**RPL14, Large ribosomal subunit protein eL14, Oryctolagus cuniculus**

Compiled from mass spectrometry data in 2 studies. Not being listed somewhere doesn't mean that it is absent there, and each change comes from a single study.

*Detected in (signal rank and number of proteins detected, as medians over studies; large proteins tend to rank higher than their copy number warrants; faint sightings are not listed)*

- liver (Oryctolagus cuniculus with Rabbit haemorrhagic disease virus)  rank 87 of 1200 (1 study)
- liver  rank 120 of 1100 (1 study)
- heart left ventricle  rank 1300 of 4300 (1 study)